Drosophila melanogaster Hmr – Hmr

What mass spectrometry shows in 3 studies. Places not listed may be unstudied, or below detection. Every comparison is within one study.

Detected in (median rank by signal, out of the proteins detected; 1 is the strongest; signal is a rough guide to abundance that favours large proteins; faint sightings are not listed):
S2R+ cells	#2700 of 4200 (1 study)

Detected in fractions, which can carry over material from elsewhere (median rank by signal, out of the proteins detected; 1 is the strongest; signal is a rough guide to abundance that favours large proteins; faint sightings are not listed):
Kc167 cells, nucleus	#490 of 3600 (1 study)
embryo, nuclear matrix	#320 of 1300 (1 study)